## DNAJC15 – DnaJ homolog subfamily C member 15 in Homo sapiens

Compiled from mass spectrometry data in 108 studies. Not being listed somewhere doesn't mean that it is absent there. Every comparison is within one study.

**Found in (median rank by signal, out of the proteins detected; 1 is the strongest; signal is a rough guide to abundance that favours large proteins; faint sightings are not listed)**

blastocyst | rank 820 of 5800 (1 study)
2-cell embryo | rank 2000 of 6100 (1 study)
germinal vesicle oocytes | rank 2100 of 6000 (1 study)
CHME3 cells | rank 2000 of 3800 (1 study)
MIA PaCa-2 cells | rank 2800 of 7000 (3 studies, 1800 to 3800)
OV231 cells | rank 2900 of 7200 (1 study)
fibroblasts (Homo sapiens with Human betaherpesvirus 5) | rank 2900 of 6900 (1 study)
SW1463 cells | rank 3300 of 8600 (1 study)
MDA-MB-231-LM2 cells | rank 2700 of 5600 (1 study)
CD4+ T cells | rank 3200 of 7700 (1 study)
GP2d cells | rank 3000 of 6200 (1 study)
LS174T cells | rank 2900 of 6000 (1 study)
SNU-C5 cells (Homo sapiens with Escherichia coli) | rank 3600 of 9100 (1 study)
MCF-7 cells | rank 3400 of 7800 (9 studies, middle half 2900 to 4800)
SNU-C5 cells | rank 3500 of 8000 (1 study)
fibroblasts | rank 3300 of 7200 (2 studies, 2800 to 3800)
trophectoderm-like cells | rank 3800 of 8600 (1 study)
aortic smooth muscle cells | rank 3100 of 5300 (1 study)
LS1034 cells | rank 3800 of 7900 (1 study)
A673 cells | rank 3400 of 6300 (1 study)
PANC-1 cells | rank 3900 of 7800 (3 studies, 3300 to 4400)
SUM159PT cells | rank 3500 of 6400 (2 studies, 3400 to 3700)
MDA-MB-231 cells | rank 3800 of 7100 (6 studies, 2400 to 6700)
LPS141 cells | rank 4100 of 8200 (1 study)
A375 cells | rank 4100 of 8000 (3 studies, 4000 to 4900)
MDA-MB-468 cells | rank 3400 of 5600 (1 study)
Mast97 cells | rank 4300 of 8700 (1 study)
HFFF-TERT fibroblasts (Homo sapiens with Human betaherpesvirus 5) | rank 4300 of 7800 (1 study)
VL-17A cells | rank 3800 of 6100 (1 study)
HepG2 cells | rank 4200 of 7300 (1 study)
GSC456 glioblastoma stem cells | rank 4100 of 7000 (1 study)
MCF10A cells | rank 4000 of 6500 (2 studies, 2900 to 5100)
N/TERT-1 keratinocytes | rank 4200 of 6900 (1 study)
T47D cells | rank 3800 of 5600 (1 study)
SK-MEL-147 cells | rank 4500 of 8000 (1 study)
NCI-H1568 cells | rank 4300 of 7200 (1 study)
bone marrow mesenchymal stem cells | rank 4300 of 7100 (1 study)
HFFF-TERT fibroblasts (Homo sapiens with human cytomegalovirus) | rank 4400 of 7300 (1 study)
SW620 cells | rank 4300 of 6800 (1 study)
SW480 cells | rank 4700 of 8200 (4 studies, 3900 to 6200)
1321N1 cells | rank 5400 of 11000 (1 study)
RC-K8 cells | rank 4700 of 7800 (1 study)
cultured breast cell line | rank 4500 of 6900 (1 study)
BLM cells | rank 4700 of 7700 (1 study)
Huh7 cells | rank 5100 of 9000 (4 studies, 1700 to 7500)
SK-MEL-2 cells | rank 4900 of 8000 (1 study)
HCT116 cells | rank 5000 of 8500 (6 studies, 4100 to 5800)
SaOS-2 cells | rank 4500 of 7000 (1 study)
HFFF2 cells (Homo sapiens with Human betaherpesvirus 5) | rank 4600 of 6800 (1 study)
OV81.2 cells | rank 4700 of 7200 (1 study)
induced pluripotent stem cells | rank 5000 of 7800 (4 studies, 4500 to 5800)
SU.86.86 cells | rank 5000 of 7900 (1 study)
AsPC-1 cells | rank 4600 of 6700 (1 study)
OECM-1 cells | rank 4600 of 6700 (1 study)
BT-549 cells | rank 4900 of 7500 (1 study)
NCI-H2030 cells | rank 5100 of 7900 (1 study)
SH-SY5Y cells | rank 5600 of 9400 (1 study)
U2OS cells | rank 5300 of 8300 (2 studies, 5200 to 5300)
HEK293 cells | rank 5100 of 7700 (1 study)
embryoid bodies | rank 5700 of 9500 (1 study)
HT-1080 cells | rank 5400 of 8200 (1 study)
gastric cancer cell lines | rank 5100 of 7500 (1 study)
embryonic stem cells | rank 5600 of 9000 (1 study)
KYSE-270 cells | rank 5500 of 8300 (1 study)
foreskin fibroblasts | rank 5700 of 9000 (1 study)
OCI-Ly1 cells | rank 5500 of 7900 (1 study)
HaCaT cells | rank 5700 of 8400 (1 study)
D283 Med cells | rank 6600 of 9600 (1 study)
SK-MEL-28 cells | rank 7100 of 11000 (1 study)

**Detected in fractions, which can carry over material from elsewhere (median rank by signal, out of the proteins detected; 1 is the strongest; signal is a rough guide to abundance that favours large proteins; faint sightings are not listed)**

MDA-MB-231 cells, mitochondria | rank 400 of 2100 (1 study)

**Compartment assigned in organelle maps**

mitochondrion | U2OS cells, NCI-H1568 cells, NCI-H2009 cells, MRC-5 cells

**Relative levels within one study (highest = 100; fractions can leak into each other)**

MCF7 cells 100, LCC2 cells 86, HCC1954 cells 65, BT-549 cells 60, down to HCC1187 cells 25
MCF7 cells 100, HCC38 cells 89, CAL-51 cells 60, SUM149PT cells 39, down to BT-20 cells 20
BT-549 cells 100, MDA-MB-231 cells 98, MDA-MB-468 cells 91, HCC1937 cells 83, down to SUM185PE cells 43
TANOUE cells 100, A3 cells 59, Jurkat cells 54, MOLT-17 cells 53, down to RPMI-8402 cells 6
LPS141 cells 100, MCF7 cells 82, SK-MEL-147 cells 73, SK-MEL-2 cells 63, down to Jurkat cells 27
PH5CH-LTm cells 100, PH5CM-LTb1 cells 85, PH5CH cells 64, HLF cells 23, down to HuH-1 cells 1
NCI-H1437 cells culture medium 100
MDA-MB-231 cells mitochondria 100, MCF-12F cells mitochondria 3, T47D cells mitochondria 2
fractions of MDA-MB-231 cells: blebbisomes 100, motile vesicles 88, small extracellular vesicles 30, large extracellular vesicles 14

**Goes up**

differentiated polarized monolayers of human ARPE-19 cells; LPS (24 h) vs untreated: 1.5× (n=3)
primary B cells isolated from human peripheral blood and cultured; EBV infection (2 days) vs uninfected: 5.6× (n=3)
primary B cells isolated from human peripheral blood and cultured; EBV infection (4 days) vs uninfected: 3.6× (n=3)
primary B cells isolated from human peripheral blood and cultured; EBV infection (7 days) vs uninfected: 2.3× (n=3)
primary B cells isolated from human peripheral blood and cultured; EBV infection (14 days) vs uninfected: 2.4× (n=3)
primary B cells isolated from human peripheral blood and cultured; EBV infection (28 days) vs uninfected: 1.8× (n=3)
human HEK293 cells; ATP5F1B knockout vs wild type: quantified only in ATP5F1B KO (n=3)
proliferative early-passage human IMR90 lung fibroblasts; hydrogen peroxide (2 h, lysed 24 h later) vs untreated: 1.7× (n=3)
human Ff-I01 iPSCs differentiated into hepatocyte-like cells in 2D culture; day 4 of differentiation vs day 0 iPSCs: 2.5× (n=2)
human Ff-I01 iPSCs differentiated into hepatocyte-like cells in 2D culture; day 7 of differentiation vs day 0 iPSCs: 1.8× (n=3)
human Ff-I01 iPSCs differentiated into hepatocyte-like cells in 2D culture; day 11 of differentiation vs day 0 iPSCs: 1.5× (n=3)
human K029A melanoma cells; pitavastatin plus GGPP vs pitavastatin alone, in BRAF-inhibitor resistant cells: 1.4× (n=3)
in vitro differentiated human SGBS adipocytes; 10 µM TBBPA vs DMSO (4 days): 2.1× (n=4)
in vitro differentiated human SGBS adipocytes; 10 µM TBBPA vs DMSO (8 days): 2.5× (n=4)
in vitro differentiated human SGBS adipocytes; 10 µM TCBPA vs DMSO (8 days): 3.2× (n=4)

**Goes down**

human acute myeloid leukaemia cells; TGS1 knockdown vs control shRNA: 1.7× (n=3)
human Calu-3 lung adenocarcinoma cells; alpha variant SARS-CoV-2 (3 days) vs not infected: 1.4× (n=3)
cultured human cells; covalent PIN1 inhibitor CL41 vs DMSO: 1.4× (n=2)
cultured human cells (FamC set); Torin vs DMSO: 2.7× (n=4)
cultured human cells (FamB set); Torin vs DMSO: 2.2× (n=4)
cultured human cells (FamB set); Torin plus ATR inhibitor vs Torin alone: 1.6× (n=4)
embryoid bodies differentiated from human H9 embryonic stem cells vs human H9 embryonic stem cells; embryoid body differentiation vs undifferentiated stem cells: 2.1× (n=3)
embryoid bodies differentiated from human HS980 embryonic stem cells vs human HS980 embryonic stem cells; embryoid body differentiation vs undifferentiated stem cells: 1.5× (n=3)
FACS-sorted erythroid cells from in vitro differentiation of human CD34+ hematopoietic stem and progenitor cells; late basophilic stage vs proerythroblast/early basophilic stage: 1.5× (n=4)
human GSC456 glioblastoma stem cells; YRDC knockdown vs control knockdown, both in high threonine medium: 1.8× (n=4)
human HMC3 microglial cells; narciclasine (24 h) vs DMSO: 4.8× (n=3)
human HMC3 microglial cells; Torin2 (24 h) vs DMSO: 3.8× (n=3)
human HT29 colorectal cancer cells; PHD2 and GSTP1 double knockout vs control: 2.5× (n=3)
human Huh7 hepatoma cells; MERS-CoV infection (24 h) vs mock: 2.1× (n=3)
NP-40-soluble fraction of human IMR90 lung fibroblasts; replicative senescent vs proliferative, both ATP-supplemented: 1.5× (n=4)
proliferative early-passage human IMR90 lung fibroblasts; serum starvation (0.01% FBS, 1 day) vs complete medium: 3.6× (n=3)
H9 human embryonic stem cells differentiating into induced neurons by NGN2 induction; day 1 vs day 0 of neuronal differentiation: 1.3× (n=2)
H9 human embryonic stem cells differentiating into induced neurons by NGN2 induction; day 2 vs day 0 of neuronal differentiation: 1.8× (n=2)
H9 human embryonic stem cells differentiating into induced neurons by NGN2 induction; day 4 vs day 0 of neuronal differentiation: 2.4× (n=2)
H9 human embryonic stem cells differentiating into induced neurons by NGN2 induction; day 6 vs day 0 of neuronal differentiation: 2.4× (n=2); this study has 3 more such comparisons
human iPSC-derived cells carrying doxycycline-inducible NGN2, cultured feeder-free; day 7 of neuronal induction vs undifferentiated iPSCs: quantified only in iPSC (n=3)
human iPSC-derived cells carrying doxycycline-inducible NGN2, cultured feeder-free; day 14 of neuronal induction vs undifferentiated iPSCs: quantified only in iPSC (n=3)
human K029A melanoma cells; pitavastatin (24 h) vs DMSO, in BRAF-inhibitor resistant cells: 1.7× (n=3)
immortalized human KM155C25 skeletal muscle satellite cells; differentiation day 1 (24 h) vs proliferating myoblasts (day -1): 1.8× (n=3)
immortalized human KM155C25 skeletal muscle satellite cells; differentiation day 2 (48 h) vs proliferating myoblasts (day -1): 1.3× (n=3)
human MCF10A cells; TGF-β1 (10 days) vs untreated: 1.5× (n=2)
human MCF7 breast cancer cells; STARD7 shRNA knockdown vs control shRNA: 1.7× (n=3)
human MCF7 breast cancer cells; long-term estrogen-deprived (LTED) cells in their own estrogen-free medium vs parental cells in normal medium: 1.6× (n=3)
human MCF7 breast cancer cells; long-term estrogen deprivation vs parental regular medium: 2.4× (n=3)
human MDA-MB-231 breast cancer cells; CD44 siRNA knockdown vs control: 1.3× (n=3)
human MDA-MB-231 breast cancer cells; palbociclib (7 days) vs DMSO, in serum-containing medium: 2.1× (n=2)
human MDA-MB-231 breast cancer cells; palbociclib (7 days) vs DMSO, serum-free medium for the last 24 h: 1.8× (n=3)
human MM.1S multiple myeloma cells; palbociclib (24 h) vs DMSO: 1.6× (n=2)
human MP41 uveal melanoma cells expressing Cas9 with a doxycycline-inducible CDS2 sgRNA; doxycycline-induced CDS2 knockout vs DMSO vehicle: 1.4× (n=3)
human NCI-H1944 lung adenocarcinoma cells; IFN-γ (48 h) vs no IFN-γ, both with negative control siRNA: 1.3× (n=3)
human NCI-H1944 lung adenocarcinoma cells; IFN-γ (24 h) vs no IFN-γ, both with PTP4A1 siRNA: 1.3× (n=3)
human NCI-H1944 lung adenocarcinoma cells; IFN-γ (48 h) vs no IFN-γ, both with PTP4A1 siRNA: 1.4× (n=3)
human OV81.2 ovarian cancer cells; wheldone (1 µM, 24 h) vs DMSO: 1.7× (n=3)
human PaTu-8902 pancreatic cancer cells; 500 nM brequinar (7 days) vs DMSO: 1.4× (n=3)
human PaTu-8902 pancreatic cancer cells; 5 uM brequinar (7 days) vs DMSO: 2.2× (n=3)
human SUM159 breast cancer cells; MZ1-resistant vs parental: 2× (n=4)
human SW1222 colorectal cancer cells; hypoxia vs normoxia, both at pH 7.4: 2× (n=3)
human SW1222 colorectal cancer cells; hypoxia vs normoxia, both at pH 6.4: 2.2× (n=3)
human SW1222 colorectal cancer cells; acidic pH 6.4 vs pH 7.4, both in hypoxia: 1.7× (n=3)
human SW620 colorectal adenocarcinoma cells vs human SW480 colorectal adenocarcinoma cells; SW620 vs SW480 cells: 3.3× (n=3)
PMA-differentiated human THP-1 macrophages; MVA infection (4 h) vs mock-infected (4 h): 2× (n=2)
PMA-differentiated human THP-1 macrophages; MVA infection (12 h) vs mock-infected (12 h): 2.7× (n=2)
PMA-differentiated human THP-1 macrophages; MVA infection with cytosine arabinoside (12 h) vs mock-infected (12 h): 2.5× (n=2)
PMA-differentiated human THP-1 macrophages; heat-inactivated MVA (12 h) vs mock-infected (12 h): 1.4× (n=2)
human naive pluripotent stem cells differentiated in 2D culture toward trophectoderm; 2% DMSO vs N2B27 medium without DMSO: 1.9×

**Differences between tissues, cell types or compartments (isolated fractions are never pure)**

Homo sapiens; foreskin fibroblasts vs HS980 embryonic stem cells: 1.4× lower (n=3)
Homo sapiens; immortalized HCMEC/D3 cells vs primary HBMVEC: 7.8× higher (n=3)
Homo sapiens; HepG2 cells vs PH5CH hepatocytes: 51× lower (n=3)
extracellular vesicles from human MDA-MB-231 breast cancer cells; MoVes vs small EVs: 2.9× higher (n=3)

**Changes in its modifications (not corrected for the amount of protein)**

S104 phosphorylation (Q9Y5T4): human PANC-1 pancreatic carcinoma cells; vvDD-IL2 vaccinia virus infection vs mock: 1.5× lower (n=4)